SAOUHSC_01918 (Excalibur domain-containing protein), Staphylococcus aureus

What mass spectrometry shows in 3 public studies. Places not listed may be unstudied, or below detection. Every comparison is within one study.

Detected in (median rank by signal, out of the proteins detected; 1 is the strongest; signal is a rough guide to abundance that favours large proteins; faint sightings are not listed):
cultured cells; #1000 of 1600 (1 study)

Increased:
sorafenib (1.5 µM) vs DMSO [culture supernatant of Staphylococcus aureus NCTC 8325 cells]: 4.1-fold (n=4)
monensin-resistant mutant 1 vs susceptible parent strain [Staphylococcus aureus USA300 JE2 strains grown in Mueller-Hinton broth]: 1.4-fold (n=2)
monensin-resistant mutant 2 vs susceptible parent strain [Staphylococcus aureus USA300 JE2 strains grown in Mueller-Hinton broth]: 3.6-fold (n=2)
monensin-resistant mutant 3 vs susceptible parent strain [Staphylococcus aureus USA300 JE2 strains grown in Mueller-Hinton broth]: 3.8-fold (n=2)
monensin-resistant mutant 4 vs susceptible parent strain [Staphylococcus aureus USA300 JE2 strains grown in Mueller-Hinton broth]: 1.9-fold (n=2)